== snu13b, NHP2-like protein 1 in Danio rerio ==

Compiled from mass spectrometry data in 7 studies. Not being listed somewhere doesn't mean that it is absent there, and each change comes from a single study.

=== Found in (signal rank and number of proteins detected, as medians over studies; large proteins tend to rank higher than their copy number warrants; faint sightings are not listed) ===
  PAC2 cells | no. 350 of 6400 (1 study)
  endothelial cells | no. 220 of 2000 (1 study)
  atrium | no. 1700 of 5300 (1 study)
  ventricle | no. 1700 of 5000 (1 study)
  liver | no. 2100 of 5200 (1 study)
  embryo | no. 1600 of 2700 (2 studies, 790 to 2400)
  eye | no. 1900 of 2700 (1 study)